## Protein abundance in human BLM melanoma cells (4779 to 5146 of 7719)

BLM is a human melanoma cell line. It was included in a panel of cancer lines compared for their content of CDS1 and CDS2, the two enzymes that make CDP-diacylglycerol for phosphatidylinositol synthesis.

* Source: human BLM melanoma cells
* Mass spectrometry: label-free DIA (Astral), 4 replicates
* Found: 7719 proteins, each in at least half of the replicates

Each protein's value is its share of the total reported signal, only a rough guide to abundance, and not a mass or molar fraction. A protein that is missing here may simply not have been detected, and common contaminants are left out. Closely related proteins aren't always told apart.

| gene | description | amount (ppm) | seen in |
| --- | --- | --- | --- |
| ZBTB38 | Zinc finger and BTB domain-containing protein 38 | 12 | 4/4 |
| PYGM | Glycogen phosphorylase, muscle form | 12 | 2/4 |
| CASK | Peripheral plasma membrane protein CASK | 12 | 4/4 |
| HSP90AB2P | Putative heat shock protein HSP 90-beta 2 | 12 | 4/4 |
| NAA40 | N-alpha-acetyltransferase 40 | 12 | 4/4 |
| GUK1 | Guanylate kinase | 12 | 4/4 |
| NUDT12 | NAD-capped RNA hydrolase NUDT12 | 12 | 4/4 |
| SUDS3 | Sin3 histone deacetylase corepressor complex component SDS3 | 12 | 4/4 |
| EYA3 | Protein phosphatase EYA3 | 12 | 4/4 |
| RGS19 | Regulator of G-protein signaling 19 | 12 | 4/4 |
| HPDL | 4-hydroxyphenylpyruvate dioxygenase-like protein | 11 | 4/4 |
| CEPT1 | Choline/ethanolaminephosphotransferase 1 | 11 | 4/4 |
| ACSF3 | Malonate--CoA ligase ACSF3, mitochondrial | 11 | 4/4 |
| TMEM9 | Proton-transporting V-type ATPase complex assembly regulator TMEM9 | 11 | 4/4 |
| TM9SF1 | Transmembrane 9 superfamily member 1 | 11 | 4/4 |
| TYW3 | tRNA wybutosine-synthesizing protein 3 homolog | 11 | 4/4 |
| WIPI2 | WD repeat domain phosphoinositide-interacting protein 2 | 11 | 4/4 |
| SGPP1 | Sphingosine-1-phosphate phosphatase 1 | 11 | 4/4 |
| STX2 | Syntaxin-2 | 11 | 4/4 |
| DDB2 | DNA damage-binding protein 2 | 11 | 4/4 |
| MBLAC2 | Acyl-coenzyme A thioesterase MBLAC2 | 11 | 4/4 |
| CDC42BPA | Serine/threonine-protein kinase MRCK alpha | 11 | 4/4 |
| VEZF1 | Vascular endothelial zinc finger 1 | 11 | 4/4 |
| MON1B | Vacuolar fusion protein MON1 homolog B | 11 | 4/4 |
| SETD2 | Histone-lysine N-methyltransferase SETD2 | 11 | 4/4 |
| NF1 | Neurofibromin | 11 | 4/4 |
| DOCK5 | Dedicator of cytokinesis protein 5 | 11 | 4/4 |
| NKTR | NK-tumor recognition protein | 11 | 4/4 |
| NOSTRIN | Nostrin | 11 | 3/4 |
| STEEP1 | STING ER exit protein | 11 | 4/4 |
| CPS1 | Carbamoyl-phosphate synthase [ammonia], mitochondrial | 11 | 4/4 |
| SRCAP | Helicase SRCAP | 11 | 4/4 |
| ITPRID2 | Protein ITPRID2 | 11 | 4/4 |
| TGFBRAP1 | Transforming growth factor-beta receptor-associated protein 1 | 11 | 4/4 |
| CIZ1 | Cip1-interacting zinc finger protein | 11 | 4/4 |
| ABCB10 | ATP-binding cassette sub-family B member 10, mitochondrial | 11 | 4/4 |
| CNRIP1 | CB1 cannabinoid receptor-interacting protein 1 | 11 | 4/4 |
| SERINC3 | Serine incorporator 3 | 11 | 4/4 |
| PCBP4 | Poly(rC)-binding protein 4 | 11 | 4/4 |
| TAF4 | Transcription initiation factor TFIID subunit 4 | 11 | 4/4 |
| GPSM1 | G-protein-signaling modulator 1 | 11 | 4/4 |
| TTC19 | Tetratricopeptide repeat protein 19, mitochondrial | 11 | 4/4 |
| ZYG11B | Protein zyg-11 homolog B | 11 | 4/4 |
| SAMD1 | Sterile alpha motif domain-containing protein 1 | 11 | 4/4 |
| CDC37L1 | Hsp90 co-chaperone Cdc37-like 1 | 11 | 4/4 |
| KIF13B | Kinesin-like protein KIF13B | 11 | 4/4 |
| CNOT11 | CCR4-NOT transcription complex subunit 11 | 11 | 4/4 |
| CTU1 | Cytoplasmic tRNA 2-thiolation protein 1 | 11 | 4/4 |
| RPS6KA5 | Ribosomal protein S6 kinase alpha-5 | 11 | 4/4 |
| MCOLN3 | Mucolipin-3 | 11 | 2/4 |
| GDF5 | Growth/differentiation factor 5 | 11 | 2/4 |
| C1orf122 | Uncharacterized protein C1orf122 | 11 | 4/4 |
| MGLL | Monoglyceride lipase | 11 | 4/4 |
| CDK3 | Cyclin-dependent kinase 3 | 11 | 2/4 |
| PDXP | Chronophin | 11 | 4/4 |
| THTPA | Thiamine-triphosphatase | 11 | 4/4 |
| PPP2R5A | Serine/threonine-protein phosphatase 2A 56 kDa regulatory subunit alpha isoform | 11 | 4/4 |
| MORC3 | MORC family CW-type zinc finger protein 3 | 11 | 4/4 |
| HS1BP3 | HCLS1-binding protein 3 | 11 | 4/4 |
| DNAJC6 | Auxilin | 11 | 4/4 |
| DUSP11 | RNA/RNP complex-1-interacting phosphatase | 11 | 4/4 |
| CASP2 | Caspase-2 | 11 | 4/4 |
| CCDC51 | Mitochondrial potassium channel | 11 | 3/4 |
| HSPB8 | Heat shock protein beta-8 | 11 | 4/4 |
| ZDHHC5 | Palmitoyltransferase ZDHHC5 | 11 | 4/4 |
| PLIN2 | Perilipin-2 | 11 | 4/4 |
| HDHD2 | Haloacid dehalogenase-like hydrolase domain-containing protein 2 | 11 | 4/4 |
| DHRS7B | Dehydrogenase/reductase SDR family member 7B | 11 | 4/4 |
| NSMCE3 | Non-structural maintenance of chromosomes element 3 homolog | 11 | 4/4 |
| ODR4 | Protein odr-4 homolog | 11 | 4/4 |
| PDCD7 | Programmed cell death protein 7 | 11 | 4/4 |
| CYBC1 | Cytochrome b-245 chaperone 1 | 11 | 4/4 |
| ALG6 | Dolichyl pyrophosphate Man9GlcNAc2 alpha-1,3-glucosyltransferase | 11 | 4/4 |
| OTUD5 | OTU domain-containing protein 5 | 11 | 4/4 |
| MSI2 | RNA-binding protein Musashi homolog 2 | 11 | 4/4 |
| NDE1 | Nuclear distribution protein nudE homolog 1 | 11 | 4/4 |
| HEATR6 | HEAT repeat-containing protein 6 | 11 | 4/4 |
| TBC1D24 | TBC1 domain family member 24 | 11 | 4/4 |
| COG1 | Conserved oligomeric Golgi complex subunit 1 | 11 | 4/4 |
| MPHOSPH8 | M-phase phosphoprotein 8 | 11 | 4/4 |
| TUBGCP4 | Gamma-tubulin complex component 4 | 11 | 4/4 |
| MGAT2 | Alpha-1,6-mannosyl-glycoprotein 2-beta-N-acetylglucosaminyltransferase | 11 | 4/4 |
| ANAPC5 | Anaphase-promoting complex subunit 5 | 11 | 4/4 |
| USP19 | Ubiquitin carboxyl-terminal hydrolase 19 | 11 | 4/4 |
| MTMR1 | Phosphatidylinositol-3-phosphate phosphatase MTMR1 | 11 | 4/4 |
| SFT2D3 | Vesicle transport protein SFT2C | 11 | 4/4 |
| DTWD2 | tRNA-uridine aminocarboxypropyltransferase 2 | 11 | 4/4 |
| CACTIN | Splicing factor Cactin | 11 | 4/4 |
| ERLEC1 | Endoplasmic reticulum lectin 1 | 11 | 4/4 |
| PLD1 | Phospholipase D1 | 11 | 2/4 |
| MSH3 | DNA mismatch repair protein Msh3 | 11 | 4/4 |
| TEFM | Transcription elongation factor, mitochondrial | 11 | 4/4 |
| RALB | Ras-related protein Ral-B | 11 | 4/4 |
| LGMN | Legumain | 11 | 4/4 |
| NOS1AP | Carboxyl-terminal PDZ ligand of neuronal nitric oxide synthase protein | 11 | 4/4 |
| FMNL2 | Formin-like protein 2 | 11 | 4/4 |
| TAPBP | Tapasin | 11 | 4/4 |
| WDR81 | WD repeat-containing protein 81 | 11 | 4/4 |
| RFX1 | MHC class II regulatory factor RFX1 | 11 | 4/4 |
| EFNA1 | Ephrin-A1 | 11 | 2/4 |
| EP300 | Histone acetyltransferase p300 | 11 | 4/4 |
| KLHL11 | Kelch-like protein 11 | 11 | 4/4 |
| LIN7A/LIN7C | Protein lin-7 homolog A | 11 | 4/4 |
| EML3 | Echinoderm microtubule-associated protein-like 3 | 11 | 4/4 |
| TRIM27 | Zinc finger protein RFP | 11 | 4/4 |
| NME4 | Nucleoside diphosphate kinase, mitochondrial | 11 | 4/4 |
| UBR1 | E3 ubiquitin-protein ligase UBR1 | 11 | 4/4 |
| DDX59 | Probable ATP-dependent RNA helicase DDX59 | 11 | 4/4 |
| EPS8L2 | Epidermal growth factor receptor kinase substrate 8-like protein 2 | 11 | 3/4 |
| RETREG3 | Reticulophagy regulator 3 | 11 | 4/4 |
| ADAR | Double-stranded RNA-specific adenosine deaminase | 11 | 4/4 |
| RAB5IF | GEL complex subunit OPTI | 11 | 4/4 |
| INTS10 | Integrator complex subunit 10 | 11 | 4/4 |
| MED20 | Mediator of RNA polymerase II transcription subunit 20 | 11 | 4/4 |
| POLR1H | DNA-directed RNA polymerase I subunit RPA12 | 11 | 4/4 |
| BRPF1 | Peregrin | 11 | 4/4 |
| NTAQ1 | Protein N-terminal glutamine amidohydrolase | 11 | 4/4 |
| AP1S2 | AP-1 complex subunit sigma-2 | 11 | 4/4 |
| SH2B1 | SH2B adapter protein 1 | 11 | 4/4 |
| PARP2 | Poly [ADP-ribose] polymerase 2 | 11 | 4/4 |
| PDPK1/PDPK2P | 3-phosphoinositide-dependent protein kinase 1 | 11 | 4/4 |
| NAA38 | N-alpha-acetyltransferase 38, NatC auxiliary subunit | 11 | 4/4 |
| ARHGAP39 | Rho GTPase-activating protein 39 | 11 | 4/4 |
| SPG21 | Maspardin | 11 | 4/4 |
| TRMT11 | tRNA (guanine(10)-N(2))-methyltransferase TRMT11 | 11 | 4/4 |
| EZH2 | Histone-lysine N-methyltransferase EZH2 | 11 | 4/4 |
| PHF10 | PHD finger protein 10 | 11 | 4/4 |
| NRDE2 | Nuclear exosome regulator NRDE2 | 11 | 4/4 |
| USP1 | Ubiquitin carboxyl-terminal hydrolase 1 | 11 | 4/4 |
| TRAPPC12 | Trafficking protein particle complex subunit 12 | 11 | 4/4 |
| GLB1 | Beta-galactosidase | 11 | 4/4 |
| UBFD1 | Ubiquitin domain-containing protein UBFD1 | 11 | 4/4 |
| NDUFA11 | NADH dehydrogenase [ubiquinone] 1 alpha subcomplex subunit 11 | 11 | 3/4 |
| CEP44 | Centrosomal protein of 44 kDa | 11 | 4/4 |
| PCCA | Propionyl-CoA carboxylase alpha chain, mitochondrial | 11 | 4/4 |
| SIPA1L3 | Signal-induced proliferation-associated 1-like protein 3 | 11 | 4/4 |
| PLAUR | Urokinase plasminogen activator surface receptor | 11 | 4/4 |
| ANKZF1 | tRNA endonuclease ANKZF1 | 11 | 4/4 |
| SERPINB7 | Serpin B7 | 11 | 4/4 |
| MTMR6 | Phosphatidylinositol-3,5-bisphosphate 3-phosphatase MTMR6 | 11 | 4/4 |
| LRRC8E | Volume-regulated anion channel subunit LRRC8E | 11 | 4/4 |
| HPS6 | BLOC-2 complex member HPS6 | 11 | 4/4 |
| GPAT3 | Glycerol-3-phosphate acyltransferase 3 | 11 | 4/4 |
| CENPH | Centromere protein H | 11 | 4/4 |
| LCMT2 | tRNA wybutosine-synthesizing protein 4 | 11 | 4/4 |
| HDDC3 | Guanosine-3',5'-bis(diphosphate) 3'-pyrophosphohydrolase MESH1 | 11 | 4/4 |
| WDR54 | WD repeat-containing protein 54 | 11 | 4/4 |
| GLIPR1 | Glioma pathogenesis-related protein 1 | 11 | 4/4 |
| TIMP2 | Metalloproteinase inhibitor 2 | 11 | 4/4 |
| MOCS3 | Adenylyltransferase and sulfurtransferase MOCS3 | 11 | 4/4 |
| ANTXR2 | Anthrax toxin receptor 2 | 11 | 4/4 |
| CMC2 | COX assembly mitochondrial protein 2 homolog | 11 | 4/4 |
| HEMK2 | Methyltransferase HEMK2 | 11 | 4/4 |
| PPIL3 | Peptidyl-prolyl cis-trans isomerase-like 3 | 11 | 4/4 |
| POLR3E | DNA-directed RNA polymerase III subunit RPC5 | 11 | 4/4 |
| TCEAL4 | Transcription elongation factor A protein-like 4 | 11 | 4/4 |
| ITFG2 | KICSTOR complex protein ITFG2 | 11 | 4/4 |
| CAMK4 | Calcium/calmodulin-dependent protein kinase type IV | 11 | 4/4 |
| TBL1X | F-box-like/WD repeat-containing protein TBL1X | 11 | 4/4 |
| RNF185 | E3 ubiquitin-protein ligase RNF185 | 10 | 4/4 |
| THNSL1 | Threonine synthase-like 1 | 10 | 4/4 |
| TRMT13 | tRNA:m(4)X modification enzyme TRM13 homolog | 10 | 4/4 |
| ZNF428 | Zinc finger protein 428 | 10 | 4/4 |
| DPF3 | Zinc finger protein DPF3 | 10 | 4/4 |
| ENDOD1 | Endonuclease domain-containing 1 protein | 10 | 4/4 |
| ZC3H3 | Zinc finger CCCH domain-containing protein 3 | 10 | 4/4 |
| MYO19 | Unconventional myosin-XIX | 10 | 4/4 |
| SLC44A1 | Choline transporter-like protein 1 | 10 | 4/4 |
| INTS1 | Integrator complex subunit 1 | 10 | 4/4 |
| KMT2A | Histone-lysine N-methyltransferase 2A | 10 | 4/4 |
| NFIB | Nuclear factor 1 B-type | 10 | 4/4 |
| PPP1R21 | Protein phosphatase 1 regulatory subunit 21 | 10 | 4/4 |
| NUP42 | Nucleoporin NUP42 | 10 | 4/4 |
| OSBPL10 | Oxysterol-binding protein-related protein 10 | 10 | 4/4 |
| LETMD1 | LETM1 domain-containing protein 1 | 10 | 4/4 |
| AGPAT3 | 1-acyl-sn-glycerol-3-phosphate acyltransferase gamma | 10 | 4/4 |
| TRMT61B | tRNA (adenine(58)-N(1))-methyltransferase, mitochondrial | 10 | 4/4 |
| LPCAT2 | Lysophosphatidylcholine acyltransferase 2 | 10 | 4/4 |
| ASDURF | ASNSD1 upstream open reading frame protein | 10 | 4/4 |
| CTH | Cystathionine gamma-lyase | 10 | 4/4 |
| PARG | Poly(ADP-ribose) glycohydrolase | 10 | 4/4 |
| IFT22 | Intraflagellar transport protein 22 homolog | 10 | 4/4 |
| ZFAND1 | AN1-type zinc finger protein 1 | 10 | 4/4 |
| KAT5 | Histone acetyltransferase KAT5 | 10 | 4/4 |
| RFX5 | DNA-binding protein RFX5 | 10 | 4/4 |
| AK5 | Adenylate kinase isoenzyme 5 | 10 | 4/4 |
| MICAL3 | [F-actin]-monooxygenase MICAL3 | 10 | 4/4 |
| C1orf52 | UPF0690 protein C1orf52 | 10 | 4/4 |
| BUB1 | Mitotic checkpoint serine/threonine-protein kinase BUB1 | 10 | 4/4 |
| WDFY3 | WD repeat and FYVE domain-containing protein 3 | 10 | 4/4 |
| ATRN | Attractin | 10 | 4/4 |
| CHML | Rab proteins geranylgeranyltransferase component A 2 | 10 | 4/4 |
| TRIM11 | E3 ubiquitin-protein ligase TRIM11 | 10 | 4/4 |
| ATRAID | All-trans retinoic acid-induced differentiation factor | 10 | 3/4 |
| UBR2 | E3 ubiquitin-protein ligase UBR2 | 10 | 4/4 |
| OCRL | Inositol polyphosphate 5-phosphatase OCRL | 10 | 4/4 |
| CST3 | Cystatin-C | 10 | 4/4 |
| MEF2D | Myocyte-specific enhancer factor 2D | 10 | 4/4 |
| EAF1 | ELL-associated factor 1 | 10 | 4/4 |
| MAP3K4 | Mitogen-activated protein kinase kinase kinase 4 | 10 | 4/4 |
| MUL1 | Mitochondrial ubiquitin ligase activator of NFKB 1 | 10 | 4/4 |
| MYO9B | Unconventional myosin-IXb | 10 | 4/4 |
| TRMT10A | tRNA methyltransferase 10 homolog A | 10 | 4/4 |
| PAPOLG | Poly(A) polymerase gamma | 10 | 4/4 |
| COX19 | Cytochrome c oxidase assembly protein COX19 | 10 | 4/4 |
| DGKZ | Diacylglycerol kinase zeta | 10 | 4/4 |
| BRD9 | Bromodomain-containing protein 9 | 10 | 3/4 |
| TSC1 | Hamartin | 10 | 4/4 |
| HAUS3 | HAUS augmin-like complex subunit 3 | 10 | 4/4 |
| TNIP1 | TNFAIP3-interacting protein 1 | 10 | 4/4 |
| MTG2 | Mitochondrial ribosome-associated GTPase 2 | 10 | 4/4 |
| ZMYM3 | Zinc finger MYM-type protein 3 | 10 | 4/4 |
| UNC119B | Protein unc-119 homolog B | 10 | 4/4 |
| SNTB1 | Beta-1-syntrophin | 10 | 4/4 |
| SAPCD2 | Suppressor APC domain-containing protein 2 | 10 | 4/4 |
| ZNF580 | Zinc finger protein 580 | 10 | 4/4 |
| KIF18A | Kinesin-like protein KIF18A | 10 | 4/4 |
| ST7 | Suppressor of tumorigenicity 7 protein | 10 | 4/4 |
| ZNF24 | Zinc finger protein 24 | 10 | 4/4 |
| FKBP14 | Peptidyl-prolyl cis-trans isomerase FKBP14 | 10 | 4/4 |
| NVL | Nuclear valosin-containing protein-like | 10 | 4/4 |
| RPS6KB2 | Ribosomal protein S6 kinase beta-2 | 10 | 4/4 |
| PLAU | Urokinase-type plasminogen activator | 10 | 4/4 |
| REEP4 | Receptor expression-enhancing protein 4 | 10 | 4/4 |
| PCNT | Pericentrin | 10 | 4/4 |
| PUSL1 | tRNA pseudouridine synthase-like 1 | 10 | 4/4 |
| GLA | Alpha-galactosidase A | 10 | 4/4 |
| MMP14 | Matrix metalloproteinase-14 | 10 | 4/4 |
| MGAT4B | Alpha-1,3-mannosyl-glycoprotein 4-beta-N-acetylglucosaminyltransferase B | 10 | 4/4 |
| WDR59 | GATOR2 complex protein WDR59 | 10 | 4/4 |
| TBCEL | Tubulin-specific chaperone cofactor E-like protein | 10 | 4/4 |
| DIS3L2 | DIS3-like exonuclease 2 | 10 | 4/4 |
| FIGNL1 | Fidgetin-like protein 1 | 10 | 4/4 |
| RPUSD3 | Mitochondrial mRNA pseudouridine synthase RPUSD3 | 10 | 4/4 |
| BPHL | Serine hydrolase BPHL | 10 | 4/4 |
| SASS6 | Spindle assembly abnormal protein 6 homolog | 10 | 4/4 |
| PHLDB1 | Pleckstrin homology-like domain family B member 1 | 10 | 4/4 |
| TANGO6 | Transport and Golgi organization protein 6 homolog | 10 | 4/4 |
| DNASE2 | Deoxyribonuclease-2-alpha | 10 | 4/4 |
| SDR39U1 | Epimerase family protein SDR39U1 | 10 | 4/4 |
| MFN1 | Mitofusin-1 | 10 | 4/4 |
| YPEL5 | Protein yippee-like 5 | 10 | 4/4 |
| MCAT | Malonyl-CoA-acyl carrier protein transacylase, mitochondrial | 10 | 4/4 |
| TAF2 | Transcription initiation factor TFIID subunit 2 | 10 | 4/4 |
| CYB5R4 | Cytochrome b5 reductase 4 | 10 | 4/4 |
| APEX2 | DNA-(apurinic or apyrimidinic site) endonuclease 2 | 10 | 4/4 |
| RXRB | Retinoic acid receptor RXR-beta | 10 | 4/4 |
| ATP2B2 | Plasma membrane calcium-transporting ATPase 2 | 10 | 3/4 |
| ARID1B | AT-rich interactive domain-containing protein 1B | 10 | 4/4 |
| ITPK1 | Inositol-tetrakisphosphate 1-kinase | 10 | 4/4 |
| LIN9 | Protein lin-9 homolog | 10 | 4/4 |
| SLC25A44 | Solute carrier family 25 member 44 | 9.9 | 4/4 |
| AP1S3 | AP-1 complex subunit sigma-3 | 9.9 | 4/4 |
| COMMD6 | COMM domain-containing protein 6 | 9.9 | 4/4 |
| CARS2 | Probable cysteine--tRNA ligase, mitochondrial | 9.9 | 4/4 |
| CWC25 | Pre-mRNA-splicing factor CWC25 homolog | 9.9 | 4/4 |
| TMPPE | Transmembrane protein with metallophosphoesterase domain | 9.9 | 4/4 |
| GTF2H4 | General transcription factor IIH subunit 4 | 9.9 | 4/4 |
| CETN3 | Centrin-3 | 9.9 | 4/4 |
| NDUFAB1 | Acyl carrier protein, mitochondrial | 9.9 | 4/4 |
| CEP85 | Centrosomal protein of 85 kDa | 9.9 | 4/4 |
| JUNB | Transcription factor JunB | 9.9 | 4/4 |
| KCTD5 | BTB/POZ domain-containing protein KCTD5 | 9.9 | 4/4 |
| B4GALT7 | Beta-1,4-galactosyltransferase 7 | 9.8 | 4/4 |
| CPEB4 | Cytoplasmic polyadenylation element-binding protein 4 | 9.8 | 4/4 |
| HIF1AN | Hypoxia-inducible factor 1-alpha inhibitor | 9.8 | 4/4 |
| MCRIP2 | MAPK regulated corepressor interacting protein 2 | 9.8 | 4/4 |
| LAMB2 | Laminin subunit beta-2 | 9.8 | 4/4 |
| IMPACT | Protein IMPACT | 9.8 | 4/4 |
| SAP30 | Histone deacetylase complex subunit SAP30 | 9.8 | 4/4 |
| NAPRT | Nicotinate phosphoribosyltransferase | 9.8 | 4/4 |
| PIAS2 | E3 SUMO-protein ligase PIAS2 | 9.8 | 4/4 |
| TRIM24 | Transcription intermediary factor 1-alpha | 9.8 | 4/4 |
| PSMB10 | Proteasome subunit beta type-10 | 9.8 | 4/4 |
| TBC1D25 | TBC1 domain family member 25 | 9.8 | 4/4 |
| ANO6 | Anoctamin-6 | 9.8 | 4/4 |
| CMTR2 | Cap-specific mRNA (nucleoside-2'-O-)-methyltransferase 2 | 9.8 | 4/4 |
| TIMELESS | Protein timeless homolog | 9.8 | 4/4 |
| WASHC1/WASH2P/WASH3P | WASH complex subunit 1 | 9.8 | 3/4 |
| ACP6 | Lysophosphatidic acid phosphatase type 6 | 9.8 | 4/4 |
| INTS14 | Integrator complex subunit 14 | 9.8 | 4/4 |
| ATM | Serine-protein kinase ATM | 9.8 | 4/4 |
| DPH6 | Diphthine--ammonia ligase | 9.8 | 4/4 |
| CTU2 | Cytoplasmic tRNA 2-thiolation protein 2 | 9.8 | 3/4 |
| USP54 | Ubiquitin carboxyl-terminal hydrolase 54 | 9.8 | 4/4 |
| LEPROTL1 | Leptin receptor overlapping transcript-like 1 | 9.8 | 4/4 |
| HMGN3 | High mobility group nucleosome-binding domain-containing protein 3 | 9.8 | 3/4 |
| ZC3H8 | Zinc finger CCCH domain-containing protein 8 | 9.8 | 4/4 |
| KIF1C | Kinesin-like protein KIF1C | 9.8 | 4/4 |
| CDK13 | Cyclin-dependent kinase 13 | 9.7 | 4/4 |
| TAP2 | Antigen peptide transporter 2 | 9.7 | 4/4 |
| TRADD | Tumor necrosis factor receptor type 1-associated DEATH domain protein | 9.7 | 4/4 |
| MRC2 | C-type mannose receptor 2 | 9.7 | 4/4 |
| ZNF384 | Zinc finger protein 384 | 9.7 | 4/4 |
| CXorf38 | Uncharacterized protein CXorf38 | 9.7 | 4/4 |
| ARL8A | ADP-ribosylation factor-like protein 8A | 9.7 | 3/4 |
| TBC1D17 | TBC1 domain family member 17 | 9.7 | 4/4 |
| INPP4A | Inositol polyphosphate-4-phosphatase type I A | 9.7 | 4/4 |
| TMEM167B | Protein kish-B | 9.7 | 4/4 |
| ADGRL2 | Adhesion G protein-coupled receptor L2 | 9.7 | 2/4 |
| TIMM10 | Mitochondrial import inner membrane translocase subunit Tim10 | 9.7 | 4/4 |
| POLR2D | DNA-directed RNA polymerase II subunit RPB4 | 9.7 | 4/4 |
| UBL7 | Ubiquitin-like protein 7 | 9.7 | 4/4 |
| XIAP | E3 ubiquitin-protein ligase XIAP | 9.7 | 4/4 |
| STX6 | Syntaxin-6 | 9.7 | 4/4 |
| CLDND1 | Claudin domain-containing protein 1 | 9.6 | 4/4 |
| TNFAIP8 | Tumor necrosis factor alpha-induced protein 8 | 9.6 | 4/4 |
| FCHSD1 | F-BAR and double SH3 domains protein 1 | 9.6 | 4/4 |
| AMMECR1 | Nuclear protein AMMECR1 | 9.6 | 3/4 |
| SYNPO | Synaptopodin | 9.6 | 4/4 |
| SHMT1 | Serine hydroxymethyltransferase, cytosolic | 9.6 | 4/4 |
| MRM2 | rRNA methyltransferase 2, mitochondrial | 9.6 | 4/4 |
| EP400 | E1A-binding protein p400 | 9.6 | 4/4 |
| PKMYT1 | Membrane-associated tyrosine- and threonine-specific cdc2-inhibitory kinase | 9.6 | 4/4 |
| SYNC | Syncoilin | 9.6 | 4/4 |
| PARVB | Beta-parvin | 9.6 | 4/4 |
| DYM | Dymeclin | 9.6 | 4/4 |
| SNAPC3 | snRNA-activating protein complex subunit 3 | 9.6 | 4/4 |
| RAB43 | Ras-related protein Rab-43 | 9.5 | 4/4 |
| ZCCHC3 | Zinc finger CCHC domain-containing protein 3 | 9.5 | 4/4 |
| CNTNAP1 | Contactin-associated protein 1 | 9.5 | 4/4 |
| C17orf75 | Protein Njmu-R1 | 9.5 | 4/4 |
| ABHD16A | Phosphatidylserine lipase ABHD16A | 9.5 | 4/4 |
| TAF6 | Transcription initiation factor TFIID subunit 6 | 9.5 | 4/4 |
| PKP4 | Plakophilin-4 | 9.5 | 4/4 |
| USP6NL | USP6 N-terminal-like protein | 9.5 | 4/4 |
| APAF1 | Apoptotic protease-activating factor 1 | 9.5 | 4/4 |
| SOX9 | Transcription factor SOX-9 | 9.5 | 4/4 |
| PPP2R2D | Serine/threonine-protein phosphatase 2A 55 kDa regulatory subunit B delta isoform | 9.5 | 4/4 |
| USP28 | Ubiquitin carboxyl-terminal hydrolase 28 | 9.4 | 4/4 |
| VPS26C | Vacuolar protein sorting-associated protein 26C | 9.4 | 4/4 |
| PPP1R12C | Protein phosphatase 1 regulatory subunit 12C | 9.4 | 4/4 |
| HERC2 | E3 ubiquitin-protein ligase HERC2 | 9.4 | 4/4 |
| SLC30A5 | Proton-coupled zinc antiporter SLC30A5 | 9.4 | 4/4 |
| SFR1 | Swi5-dependent recombination DNA repair protein 1 homolog | 9.4 | 4/4 |
| GXYLT1 | Glucoside xylosyltransferase 1 | 9.4 | 4/4 |
| L3MBTL2 | Lethal(3)malignant brain tumor-like protein 2 | 9.4 | 4/4 |
| ASH2L | Set1/Ash2 histone methyltransferase complex subunit ASH2 | 9.4 | 4/4 |
| CCDC91 | Coiled-coil domain-containing protein 91 | 9.4 | 4/4 |
| SVIL | Supervillin | 9.4 | 4/4 |
| NFXL1 | NF-X1-type zinc finger protein NFXL1 | 9.4 | 4/4 |
| VPS50 | Syndetin | 9.4 | 4/4 |
| TAF9B | Transcription initiation factor TFIID subunit 9B | 9.4 | 4/4 |
| PRPF38B | Pre-mRNA-splicing factor 38B | 9.3 | 4/4 |
| ARMH3 | Armadillo-like helical domain-containing protein 3 | 9.3 | 4/4 |
| GOLGA4 | Golgin subfamily A member 4 | 9.3 | 4/4 |
| KIF13A | Kinesin-like protein KIF13A | 9.3 | 4/4 |
| PSEN1 | Presenilin-1 | 9.3 | 4/4 |
| GALNT1 | Polypeptide N-acetylgalactosaminyltransferase 1 | 9.3 | 4/4 |
| MTO1 | 5-taurinomethyluridine-[tRNA] synthase subunit MTO1, mitochondrial | 9.3 | 4/4 |
| HELZ2 | 3'-5' exoribonuclease HELZ2 | 9.3 | 4/4 |
| CDK16 | Cyclin-dependent kinase 16 | 9.3 | 4/4 |
| TSEN54 | tRNA-splicing endonuclease subunit Sen54 | 9.3 | 4/4 |
| ATE1 | Arginyl-tRNA--protein transferase 1 | 9.3 | 4/4 |
| TXNL4B | Thioredoxin-like protein 4B | 9.3 | 4/4 |
| RRAGA | Ras-related GTP-binding protein A | 9.3 | 3/4 |
| WDR45 | WD repeat domain phosphoinositide-interacting protein 4 | 9.3 | 4/4 |
| TAF1 | Transcription initiation factor TFIID subunit 1 | 9.3 | 4/4 |
| DPP7 | Dipeptidyl peptidase 2 | 9.3 | 4/4 |
| TM7SF3 | Transmembrane 7 superfamily member 3 | 9.3 | 3/4 |
| ADAM17 | Disintegrin and metalloproteinase domain-containing protein 17 | 9.3 | 4/4 |
| SUSD5 | Sushi domain-containing protein 5 | 9.2 | 3/4 |
| TIMM23 | Mitochondrial import inner membrane translocase subunit Tim23 | 9.2 | 4/4 |
| VPS37B | Vacuolar protein sorting-associated protein 37B | 9.2 | 4/4 |
| KPTN | KICSTOR complex protein kaptin | 9.2 | 4/4 |
| SP140L | Nuclear body protein SP140-like protein | 9.2 | 4/4 |
| FAM83G | Protein FAM83G | 9.2 | 4/4 |
| SOS1 | Son of sevenless homolog 1 | 9.2 | 4/4 |